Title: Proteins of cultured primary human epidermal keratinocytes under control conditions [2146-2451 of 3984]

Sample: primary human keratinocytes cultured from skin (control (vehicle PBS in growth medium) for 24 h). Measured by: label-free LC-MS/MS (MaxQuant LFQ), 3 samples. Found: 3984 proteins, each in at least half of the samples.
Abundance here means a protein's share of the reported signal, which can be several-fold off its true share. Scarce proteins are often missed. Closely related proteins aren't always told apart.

rank	gene	protein id	description	share (ppm)
2146	ERAP1	Q9NZ08	Endoplasmic reticulum aminopeptidase 1	55
2147	NHLRC2	Q8NBF2	NHL repeat-containing protein 2	55
2148	SLC16A1	P53985	Monocarboxylate transporter 1	55
2149	PLPBP	O94903	Pyridoxal phosphate homeostasis protein	55
2150	P3H1	Q32P28	Prolyl 3-hydroxylase 1	55
2151	SLC27A1	Q6PCB7	Long-chain fatty acid transport protein 1	55
2152	COX20	Q5RI15	Cytochrome c oxidase assembly protein COX20, mitochondrial	54
2153	SMDT1	Q9H4I9	Essential MCU regulator, mitochondrial	54
2154	BICD2	Q8TD16	Protein bicaudal D homolog 2	54
2155	TMEM214	Q6NUQ4	Transmembrane protein 214	54
2156	MAGT1	Q9H0U3	Dolichyl-diphosphooligosaccharide--protein glycosyltransferase subunit MAGT1	54
2157	GAPVD1	Q14C86	GTPase-activating protein and VPS9 domain-containing protein 1	54
2158	PPP1R8	Q12972	Nuclear inhibitor of protein phosphatase 1	54
2159	COMMD8	Q9NX08	COMM domain-containing protein 8	54
2160	RPAP3	Q9H6T3	RNA polymerase II-associated protein 3	54
2161	OS9	Q13438	Protein OS-9	54
2162	MYO6	Q9UM54	Unconventional myosin-VI	54
2163	STRN	O43815	Striatin	54
2164	ALDH1L2	Q3SY69	Mitochondrial 10-formyltetrahydrofolate dehydrogenase	54
2165	CBFB	Q13951	Core-binding factor subunit beta	54
2166	NFU1	Q9UMS0	NFU1 iron-sulfur cluster scaffold homolog, mitochondrial	54
2167	CBX1	P83916	Chromobox protein homolog 1	54
2168	OSBPL10	Q9BXB5	Oxysterol-binding protein-related protein 10	54
2169	ZNF207	O43670	BUB3-interacting and GLEBS motif-containing protein ZNF207	54
2170	MAPKAPK3	Q16644	MAP kinase-activated protein kinase 3	54
2171	AKR1C2	P52895	Aldo-keto reductase family 1 member C2	54
2172	PPP1R12A	O14974	Protein phosphatase 1 regulatory subunit 12A	54
2173	EXOSC4	Q9NPD3	Exosome complex component RRP41	54
2174	YBX3	P16989	Y-box-binding protein 3	53
2175	ANO10	Q9NW15	Anoctamin-10	53
2176	NRAS	P01111	GTPase NRas	53
2177	BAIAP2L1	Q9UHR4	BAR/IMD domain-containing adapter protein 2-like 1	53
2178	MVK	Q03426	Mevalonate kinase	53
2179	PGP	A6NDG6	Glycerol-3-phosphate phosphatase	53
2180	PMVK	Q15126	Phosphomevalonate kinase	53
2181	EHD2	Q9NZN4	EH domain-containing protein 2	53
2182	GYG1	P46976	Glycogenin-1	53
2183	NUP43	Q8NFH3	Nucleoporin Nup43	53
2184	XDH	P47989	Xanthine dehydrogenase/oxidase	53
2185	TMEM11	P17152	Transmembrane protein 11, mitochondrial	53
2186	PRPF19	Q9UMS4	Pre-mRNA-processing factor 19	53
2187	DST	Q03001	Dystonin	53
2188	RBM12	Q9NTZ6	RNA-binding protein 12	53
2189	AKT1S1	Q96B36	Proline-rich AKT1 substrate 1	53
2190	MAP2K3	P46734	Dual specificity mitogen-activated protein kinase kinase 3	53
2191	ATP6AP1	Q15904	V-type proton ATPase subunit S1	53
2192	PPP2R1B	P30154	Serine/threonine-protein phosphatase 2A 65 kDa regulatory subunit A beta isoform	53
2193	CUL3	Q13618	Cullin-3	53
2194	MCM4	P33991	DNA replication licensing factor MCM4	53
2195	PRPSAP2	O60256	Phosphoribosyl pyrophosphate synthase-associated protein 2	52
2196	RALB	P11234	Ras-related protein Ral-B	52
2197	ARFGAP1	Q8N6T3	ADP-ribosylation factor GTPase-activating protein 1	52
2198	THADA	Q6YHU6	tRNA (32-2'-O)-methyltransferase regulator THADA	52
2199	EFNB1	P98172	Ephrin-B1	52
2200	CD109	Q6YHK3	CD109 antigen	52
2201	NDUFA12	Q9UI09	NADH dehydrogenase [ubiquinone] 1 alpha subcomplex subunit 12	52
2202	MRPL53	Q96EL3	Large ribosomal subunit protein mL53	52
2203	PQBP1	O60828	Polyglutamine-binding protein 1	52
2204	NUP58	Q9BVL2	Nucleoporin p58/p45	52
2205	RELA	Q04206	Transcription factor p65	52
2206	PDE12	Q6L8Q7	2',5'-phosphodiesterase 12	52
2207	NAT10	Q9H0A0	RNA cytidine acetyltransferase	52
2208	ASAP2	O43150	Arf-GAP with SH3 domain, ANK repeat and PH domain-containing protein 2	52
2209	MMP14	P50281	Matrix metalloproteinase-14	52
2210	TMX2	Q9Y320	Thioredoxin-related transmembrane protein 2	52
2211	CSTF2	P33240	Cleavage stimulation factor subunit 2	52
2212	ZFPL1	O95159	Zinc finger protein-like 1	52
2213	SDR16C5	Q8N3Y7	Epidermal retinol dehydrogenase 2	52
2214	CTNNBL1	Q8WYA6	Beta-catenin-like protein 1	52
2215	LRBA	P50851	Lipopolysaccharide-responsive and beige-like anchor protein	52
2216	ECHDC1	Q9NTX5	Ethylmalonyl-CoA decarboxylase	52
2217	PDIA5	Q14554	Protein disulfide-isomerase A5	52
2218	DDX20	Q9UHI6	Probable ATP-dependent RNA helicase DDX20	51
2219	MYADM	Q96S97	Myeloid-associated differentiation marker	51
2220	OXA1L	Q15070	Mitochondrial inner membrane protein OXA1L	51
2221	SNAPIN	O95295	SNARE-associated protein Snapin	51
2222	DAP3	P51398	Small ribosomal subunit protein mS29	51
2223	ARMC10	Q8N2F6	Armadillo repeat-containing protein 10	51
2224	PLXNA1	Q9UIW2	Plexin-A1	51
2225	PRPF40A	O75400	Pre-mRNA-processing factor 40 homolog A	51
2226	SCAMP3	O14828	Secretory carrier-associated membrane protein 3	51
2227	FAM120A	Q9NZB2	Constitutive coactivator of PPAR-gamma-like protein 1	51
2228	CUL4A	Q13619	Cullin-4A	51
2229	SPINT2	O43291	Kunitz-type protease inhibitor 2	51
2230	CLIP1	P30622	CAP-Gly domain-containing linker protein 1	51
2231	COG2	Q14746	Conserved oligomeric Golgi complex subunit 2	51
2232	TMEM165	Q9HC07	Putative divalent cation/proton antiporter TMEM165	51
2233	PAK1	Q13153	Serine/threonine-protein kinase PAK 1	51
2234	MLKL	Q8NB16	Mixed lineage kinase domain-like protein	51
2235	NUP37	Q8NFH4	Nucleoporin Nup37	51
2236	PKN2	Q16513	Serine/threonine-protein kinase N2	51
2237	POLR2E	P19388	DNA-directed RNA polymerases I, II, and III subunit RPABC1	51
2238	CYGB	Q8WWM9	Cytoglobin	51
2239	SLC16A3	O15427	Monocarboxylate transporter 4	51
2240	LZIC	Q8WZA0	Protein LZIC	51
2241	STAT2	P52630	Signal transducer and activator of transcription 2	50
2242	ISG20	Q96AZ6	Interferon-stimulated gene 20 kDa protein	50
2243	FAM83A	Q86UY5	Protein FAM83A	50
2244	GGA1	Q9UJY5	ADP-ribosylation factor-binding protein GGA1	50
2245	MCM5	P33992	DNA replication licensing factor MCM5	50
2246	DSC3	Q14574	Desmocollin-3	50
2247	RAE1	P78406	mRNA export factor RAE1	50
2248	LGALSL	Q3ZCW2	Galectin-related protein	50
2249	HEPHL1	Q6MZM0	Ferroxidase HEPHL1	50
2250	LAMTOR4	Q0VGL1	Ragulator complex protein LAMTOR4	50
2251	SH3BP1/BARGIN	Q9Y3L3	SH3 domain-binding protein 1	50
2252	EPN1	Q9Y6I3	Epsin-1	50
2253	PPP6C	O00743	Serine/threonine-protein phosphatase 6 catalytic subunit	50
2254	GEMIN5	Q8TEQ6	Gem-associated protein 5	50
2255	ASL	P04424	Argininosuccinate lyase	50
2256	HNRNPLL	Q8WVV9	Heterogeneous nuclear ribonucleoprotein L-like	50
2257	STRN3	Q13033	Striatin-3	50
2258	G3BP2	Q9UN86	Ras GTPase-activating protein-binding protein 2	50
2259	SEC24D	O94855	Protein transport protein Sec24D	50
2260	NUBP2	Q9Y5Y2	Cytosolic Fe-S cluster assembly factor NUBP2	50
2261	RETSAT	Q6NUM9	All-trans-retinol 13,14-reductase	50
2262	PLA2G15	Q8NCC3	Lysosomal phospholipase A and acyltransferase	50
2263	MAGED2	Q9UNF1	Melanoma-associated antigen D2	50
2264	ERGIC2	Q96RQ1	Endoplasmic reticulum-Golgi intermediate compartment protein 2	50
2265	THUMPD1	Q9NXG2	THUMP domain-containing protein 1	50
2266	PRPF6	O94906	Pre-mRNA-processing factor 6	49
2267	SPINT1	O43278	Kunitz-type protease inhibitor 1	49
2268	HBS1L	Q9Y450	HBS1-like protein	49
2269	PML	P29590	Protein PML	49
2270	SMARCC1	Q92922	SWI/SNF complex subunit SMARCC1	49
2271	MFF	Q9GZY8	Mitochondrial fission factor	49
2272	PRKCI	P41743	Protein kinase C iota type	49
2273	ADAR	P55265	Double-stranded RNA-specific adenosine deaminase	49
2274	DCXR	Q7Z4W1	L-xylulose reductase	49
2275	FASTKD5	Q7L8L6	FAST kinase domain-containing protein 5, mitochondrial	49
2276	RABAC1	Q9UI14	Prenylated Rab acceptor protein 1	49
2277	IRF2BP2	Q7Z5L9	Interferon regulatory factor 2-binding protein 2	49
2278	EXOC5	O00471	Exocyst complex component 5	49
2279	VPS25	Q9BRG1	Vacuolar protein-sorting-associated protein 25	49
2280	CORO1A	P31146	Coronin-1A	49
2281	XRN2	Q9H0D6	5'-3' exoribonuclease 2	49
2282	USP7	Q93009	Ubiquitin carboxyl-terminal hydrolase 7	49
2283	CSK	P41240	Tyrosine-protein kinase CSK	49
2284	GFM1	Q96RP9	Elongation factor G, mitochondrial	49
2285	ADPGK	Q9BRR6	ADP-dependent glucokinase	48
2286	ACOX3	O15254	Peroxisomal acyl-coenzyme A oxidase 3	48
2287	SSH3	Q8TE77	Protein phosphatase Slingshot homolog 3	48
2288	RABGGTB	P53611	Geranylgeranyl transferase type-2 subunit beta	48
2289	PARP4	Q9UKK3	Protein mono-ADP-ribosyltransferase PARP4	48
2290	TRNT1	Q96Q11	CCA tRNA nucleotidyltransferase 1, mitochondrial	48
2291	SHPK	Q9UHJ6	Sedoheptulokinase	48
2292	STX18	Q9P2W9	Syntaxin-18	48
2293	SCOC	Q9UIL1	Short coiled-coil protein	48
2294	COMMD3	Q9UBI1	COMM domain-containing protein 3	48
2295	NDUFAF3	Q9BU61	NADH dehydrogenase [ubiquinone] 1 alpha subcomplex assembly factor 3	48
2296	MCM7	P33993	DNA replication licensing factor MCM7	48
2297	PLCB3	Q01970	1-phosphatidylinositol 4,5-bisphosphate phosphodiesterase beta-3	48
2298	GATD1	Q8NB37	Glutamine amidotransferase-like class 1 domain-containing protein 1	48
2299	ANKLE2	Q86XL3	Ankyrin repeat and LEM domain-containing protein 2	48
2300	GSR	P00390	Glutathione reductase, mitochondrial	48
2301	STXBP1	P61764	Syntaxin-binding protein 1	48
2302	CERT1	Q9Y5P4	Ceramide transfer protein	48
2303	SDHD	O14521	Succinate dehydrogenase [ubiquinone] cytochrome b small subunit, mitochondrial	48
2304	LARP1	Q6PKG0	La-related protein 1	48
2305	GOLPH3	Q9H4A6	Golgi phosphoprotein 3	48
2306	MRPS27	Q92552	Small ribosomal subunit protein mS27	48
2307	TRIP6	Q15654	Thyroid receptor-interacting protein 6	48
2308	HSD17B7	P56937	3-keto-steroid reductase/17-beta-hydroxysteroid dehydrogenase 7	48
2309	GLMN	Q92990	Glomulin	48
2310	RHOT2	Q8IXI1	Mitochondrial Rho GTPase 2	48
2311	YIPF5	Q969M3	Protein YIPF5	48
2312	IGF2BP3	O00425	Insulin-like growth factor 2 mRNA-binding protein 3	48
2313	BROX	Q5VW32	BRO1 domain-containing protein BROX	48
2314	GSTM3	P21266	Glutathione S-transferase Mu 3	48
2315	OTUD6B	Q8N6M0	Deubiquitinase OTUD6B	48
2316	PIN4	Q9Y237	Peptidyl-prolyl cis-trans isomerase NIMA-interacting 4	47
2317	COA7	Q96BR5	Cytochrome c oxidase assembly factor 7	47
2318	PRKAG1	P54619	5'-AMP-activated protein kinase subunit gamma-1	47
2319	ASS1	P00966	Argininosuccinate synthase	47
2320	NDUFS4	O43181	NADH dehydrogenase [ubiquinone] iron-sulfur protein 4, mitochondrial	47
2321	RAB4A	P20338	Ras-related protein Rab-4A	47
2322	PPM1B	O75688	Protein phosphatase 1B	47
2323	GOPC	Q9HD26	Golgi-associated PDZ and coiled-coil motif-containing protein	47
2324	TRIO	O75962	Triple functional domain protein	47
2325	TKFC	Q3LXA3	Triokinase/FMN cyclase	47
2326	MFN2	O95140	Mitofusin-2	47
2327	TFCP2	Q12800	Alpha-globin transcription factor CP2	47
2328	LXN	Q9BS40	Latexin	47
2329	CAD	P27708	Multifunctional protein CAD	47
2330	CPD	O75976	Carboxypeptidase D	47
2331	TATDN1	Q6P1N9	Deoxyribonuclease TATDN1	47
2332	ENAH	Q8N8S7	Protein enabled homolog	47
2333	CRYL1	Q9Y2S2	Lambda-crystallin homolog	47
2334	TRMT10C	Q7L0Y3	tRNA methyltransferase 10 homolog C	47
2335	CD274	Q9NZQ7	Programmed cell death 1 ligand 1	47
2336	MRPS12	O15235	Small ribosomal subunit protein uS12m	47
2337	TAMM41	Q96BW9	Phosphatidate cytidylyltransferase, mitochondrial	47
2338	AP1M2	Q9Y6Q5	AP-1 complex subunit mu-2	47
2339	RBX1	P62877	E3 ubiquitin-protein ligase RBX1	47
2340	ERAP2	Q6P179	Endoplasmic reticulum aminopeptidase 2	47
2341	ARSA	P15289	Arylsulfatase A	47
2342	EIF4E2	O60573	Eukaryotic translation initiation factor 4E type 2	47
2343	MYD88	Q99836	Myeloid differentiation primary response protein MyD88	47
2344	CFAP20	Q9Y6A4	Cilia- and flagella-associated protein 20	46
2345	DCUN1D1	Q96GG9	DCN1-like protein 1	46
2346	ARL2	P36404	ADP-ribosylation factor-like protein 2	46
2347	GNAI1	P63096	Guanine nucleotide-binding protein G(i) subunit alpha-1	46
2348	GMDS	O60547	GDP-mannose 4,6 dehydratase	46
2349	VPS45	Q9NRW7	Vacuolar protein sorting-associated protein 45	46
2350	PWP2	Q15269	Periodic tryptophan protein 2 homolog	46
2351	ROCK1	Q13464	Rho-associated protein kinase 1	46
2352	PDP1	Q9P0J1	[Pyruvate dehydrogenase [acetyl-transferring]]-phosphatase 1, mitochondrial	46
2353	WASHC5	Q12768	WASH complex subunit 5	46
2354	ATP13A1	Q9HD20	Endoplasmic reticulum transmembrane helix translocase	46
2355	RPP30	P78346	Ribonuclease P protein subunit p30	46
2356	C11orf68	Q9H3H3	UPF0696 protein C11orf68	46
2357	ENY2	Q9NPA8	Transcription and mRNA export factor ENY2	46
2358	TMEM109	Q9BVC6	Voltage-gated monoatomic cation channel TMEM109	46
2359	NDUFB8	O95169	NADH dehydrogenase [ubiquinone] 1 beta subcomplex subunit 8, mitochondrial	46
2360	RASA1	P20936	Ras GTPase-activating protein 1	46
2361	PPP1R2/PPP1R2B	P41236	Protein phosphatase inhibitor 2	46
2362	SUPT5H	O00267	Transcription elongation factor SPT5	46
2363	VAMP7	P51809	Vesicle-associated membrane protein 7	46
2364	PFAS	O15067	Phosphoribosylformylglycinamidine synthase	46
2365	MACROD1	Q9BQ69	ADP-ribose glycohydrolase MACROD1	46
2366	DCTN4	Q9UJW0	Dynactin subunit 4	46
2367	HCFC1	P51610	Host cell factor 1	46
2368	PTP4A2/PTP4A1	Q12974	Protein tyrosine phosphatase type IVA 2	46
2369	INPP4B	O15327	Inositol polyphosphate 4-phosphatase type II	46
2370	PTDSS1	P48651	Phosphatidylserine synthase 1	46
2371	DCTN5	Q9BTE1	Dynactin subunit 5	45
2372	VPS36	Q86VN1	Vacuolar protein-sorting-associated protein 36	45
2373	HCCS	P53701	Holocytochrome c-type synthase	45
2374	GSKIP	Q9P0R6	GSK3B-interacting protein	45
2375	UFSP2	Q9NUQ7	Ufm1-specific protease 2	45
2376	LRRFIP2	Q9Y608	Leucine-rich repeat flightless-interacting protein 2	45
2377	SKIC2	Q15477	Superkiller complex protein 2	45
2378	CFL2	Q9Y281	Cofilin-2	45
2379	H2AC21	Q8IUE6	Histone H2A type 2-B	45
2380	CRELD2	Q6UXH1	Protein disulfide isomerase CRELD2	45
2381	STAT3	P40763	Signal transducer and activator of transcription 3	45
2382	NUDT15	Q9NV35	Nucleotide triphosphate diphosphatase NUDT15	45
2383	VPS26B	Q4G0F5	Vacuolar protein sorting-associated protein 26B	45
2384	MFGE8	Q08431	Lactadherin	45
2385	ACTR10	Q9NZ32	Actin-related protein 10	45
2386	ESRP1	Q6NXG1	Epithelial splicing regulatory protein 1	45
2387	RAB12	Q6IQ22	Ras-related protein Rab-12	45
2388	NUP133	Q8WUM0	Nuclear pore complex protein Nup133	45
2389	SMARCA5	O60264	SWI/SNF-related matrix-associated actin-dependent regulator of chromatin subfamily A member 5	45
2390	PDCL3	Q9H2J4	Phosducin-like protein 3	45
2391	SUN2	Q9UH99	SUN domain-containing protein 2	45
2392	EXOSC5	Q9NQT4	Exosome complex component RRP46	44
2393	COPG2	Q9UBF2	Coatomer subunit gamma-2	44
2394	TMF1	P82094	TATA element modulatory factor	44
2395	TJP1	Q07157	Tight junction protein 1	44
2396	TMEM126A	Q9H061	Transmembrane protein 126A	44
2397	COMMD4	Q9H0A8	COMM domain-containing protein 4	44
2398	SRSF5	Q13243	Serine/arginine-rich splicing factor 5	44
2399	NECTIN1	Q15223	Nectin-1	44
2400	VWA8	A3KMH1	von Willebrand factor A domain-containing protein 8	44
2401	ANKFY1	Q9P2R3	Rabankyrin-5	44
2402	TOM1L2	Q6ZVM7	TOM1-like protein 2	44
2403	VMP1	Q96GC9	Vacuole membrane protein 1	44
2404	NTMT1	Q9BV86	N-terminal Xaa-Pro-Lys N-methyltransferase 1	44
2405	EXOC7	Q9UPT5	Exocyst complex component 7	44
2406	MYO1E	Q12965	Unconventional myosin-Ie	44
2407	UTP4	Q969X6	U3 small nucleolar RNA-associated protein 4 homolog	44
2408	SSU72	Q9NP77	RNA polymerase II subunit A C-terminal domain phosphatase SSU72	44
2409	FN3KRP	Q9HA64	Ketosamine-3-kinase	44
2410	PACSIN3	Q9UKS6	Protein kinase C and casein kinase substrate in neurons protein 3	44
2411	NAA25	Q14CX7	N-alpha-acetyltransferase 25, NatB auxiliary subunit	44
2412	NUMB	P49757	Protein numb homolog	44
2413	SCAMP4	Q969E2	Secretory carrier-associated membrane protein 4	44
2414	DESI1	Q6ICB0	Desumoylating isopeptidase 1	44
2415	LMAN2L	Q9H0V9	VIP36-like protein	44
2416	COG7	P83436	Conserved oligomeric Golgi complex subunit 7	44
2417	TTC4	O95801	Tetratricopeptide repeat protein 4	44
2418	UBXN7	O94888	UBX domain-containing protein 7	44
2419	COMMD2	Q86X83	COMM domain-containing protein 2	44
2420	GTPBP1	O00178	GTP-binding protein 1	43
2421	NT5C	Q8TCD5	5'(3')-deoxyribonucleotidase, cytosolic type	43
2422	NDUFC2/NDUFC2-KCTD14	O95298	NADH dehydrogenase [ubiquinone] 1 subunit C2	43
2423	DCBLD2	Q96PD2	Discoidin, CUB and LCCL domain-containing protein 2	43
2424	GNA13	Q14344	Guanine nucleotide-binding protein subunit alpha-13	43
2425	LCP1	P13796	Plastin-2	43
2426	ISCU	Q9H1K1	Iron-sulfur cluster assembly enzyme ISCU	43
2427	MCM2	P49736	DNA replication licensing factor MCM2	43
2428	LRRC40	Q9H9A6	Leucine-rich repeat-containing protein 40	43
2429	NUP50	Q9UKX7	Nuclear pore complex protein Nup50	43
2430	EXOC6B	Q9Y2D4	Exocyst complex component 6B	43
2431	ACSL1	P33121	Long-chain-fatty-acid--CoA ligase 1	43
2432	CPT2	P23786	Carnitine O-palmitoyltransferase 2, mitochondrial	43
2433	DLGAP4	Q9Y2H0	Disks large-associated protein 4	43
2434	GJA1	P17302	Gap junction alpha-1 protein	43
2435	CPSF7	Q8N684	Cleavage and polyadenylation specificity factor subunit 7	43
2436	SNW1	Q13573	SNW domain-containing protein 1	43
2437	CNP	P09543	2',3'-cyclic-nucleotide 3'-phosphodiesterase	43
2438	PUS7	Q96PZ0	Pseudouridylate synthase 7 homolog	43
2439	THOC7	Q6I9Y2	THO complex subunit 7	43
2440	PARP1	P09874	Poly [ADP-ribose] polymerase 1	43
2441	AFDN	P55196	Afadin	43
2442	GPN1	Q9HCN4	GPN-loop GTPase 1	43
2443	ASPH	Q12797	Aspartyl/asparaginyl beta-hydroxylase	43
2444	NT5DC2	Q9H857	5'-nucleotidase domain-containing protein 2	43
2445	CHMP4A	Q9BY43	Charged multivesicular body protein 4a	43
2446	RDH14	Q9HBH5	Retinol dehydrogenase 14	43
2447	KLC2	Q9H0B6	Kinesin light chain 2	42
2448	AARSD1	Q9BTE6	Alanyl-tRNA editing protein Aarsd1	42
2449	RAB22A	Q9UL26	Ras-related protein Rab-22A	42
2450	TIMMDC1	Q9NPL8	Complex I assembly factor TIMMDC1, mitochondrial	42
2451	CBS	P35520	Cystathionine beta-synthase	42